Prolylglycine

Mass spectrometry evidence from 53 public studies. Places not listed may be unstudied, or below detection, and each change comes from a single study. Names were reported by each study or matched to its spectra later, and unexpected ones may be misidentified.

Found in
  blood plasma (Homo sapiens) — 13 studies
  urine (Homo sapiens) — 5 studies
  blood serum (Mus musculus) — 5 studies
  blood serum (Homo sapiens) — 4 studies
  cecal contents (Mus musculus) — 4 studies
  blood plasma (Mus musculus) — 4 studies
  feces (Homo sapiens) — 3 studies
  skeletal muscle (Bos taurus) — 2 studies
  A549 cells (Homo sapiens) — 2 studies
  right ventricle (Rattus norvegicus) — 2 studies
  feces (microbial community with Homo sapiens) — 2 studies
  MDCK cells (Canis lupus familiaris) — 1 study
  head (Drosophila melanogaster) — 1 study
  cultured cells (Eggerthella lenta) — 1 study
  cultured cells (Fusobacterium nucleatum) — 1 study
  blood serum (Homo sapiens with Plasmodium falciparum) — 1 study
  liver (Homo sapiens) — 1 study
  jejunum lumen (Homo sapiens) — 1 study
  intestinal lumen (Homo sapiens) — 1 study
  stool (Homo sapiens) — 1 study
  blood (Homo sapiens) — 1 study
  fallopian tube epithelial cells (Homo sapiens) — 1 study
  ovarian cancer cells (Homo sapiens) — 1 study
  A549 cells (Homo sapiens with Rickettsia parkeri) — 1 study
  U2OS cells (Homo sapiens) — 1 study
  cecal contents (Mus musculus with Clostridioides difficile) — 1 study
  lung (Mus musculus) — 1 study
  feces (Mus musculus) — 1 study
  cecum (Mus musculus with Escherichia coli) — 1 study
  cecum (Mus musculus) — 1 study
  cecal contents (Mus musculus with Eggerthella lenta) — 1 study
  large intestine contents (Mus musculus) — 1 study
  large intestine contents (Mus musculus with Eggerthella lenta) — 1 study
  small intestine contents (Mus musculus) — 1 study
  small intestine contents (Mus musculus with Eggerthella lenta) — 1 study
  cultured kidney cells (Mus musculus) — 1 study
  heart (Mus musculus) — 1 study
  colon contents (Mus musculus) — 1 study
  embryonic cerebrospinal fluid (Mus musculus) — 1 study
  colon mucosa (Mus musculus) — 1 study
  proximal small intestine contents (Mus musculus) — 1 study
  mid small intestine contents (Mus musculus) — 1 study
  distal small intestine contents (Mus musculus) — 1 study
  kidney (Mus musculus) — 1 study
  gastrocnemius muscle (Mus musculus) — 1 study
  portal vein plasma (Mus musculus) — 1 study
  hippocampus (Rattus norvegicus) — 1 study
  blood plasma (Rattus norvegicus) — 1 study

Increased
  luminal contents of the cecum of C57BL/6 mice; amoxicillin vs vehicle: 8.2-fold (n=6)
  luminal contents of the colon of C57BL/6 mice; amoxicillin vs vehicle: 5.8-fold (n=5)

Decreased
  plasma of patients with COVID-19; during COVID-19 vs before COVID-19 diagnosis: 1.8-fold (n=86)
  serum of children; Plasmodium falciparum malaria vs before infection: 1.6-fold (n=99)
  cecal content of cefoperazone-treated adult C57BL/6 mice; 24 h after C. difficile challenge vs before challenge: 5.3-fold (n=7)
  cecal content of cefoperazone-treated adult C57BL/6 mice; 30 h after C. difficile challenge vs before challenge: 5.7-fold (n=7)
  anaerobic liquid cultures of Eggerthella lenta (cells and medium); 48 h vs 6 h of growth in BHI-R medium: 2.2-fold (n=3)
  anaerobic liquid cultures of Eggerthella lenta (cells and medium); 48 h vs 6 h of growth in CHG-R medium: 2.9-fold (n=3)
  anaerobic liquid cultures of Eggerthella lenta (cells and medium); 48 h vs 6 h of growth in Mega-R medium: 2.3-fold (n=3)
  luminal contents of the distal small intestine of C57BL/6 mice; amoxicillin vs vehicle: 1.9-fold (n=6)
  stool of people with primary Clostridioides difficile infection; week 4 vs week 1 after diagnosis: 1.7-fold (n=36)
  feces of infants and young children; age 24 months vs birth: 3.9-fold (n=40)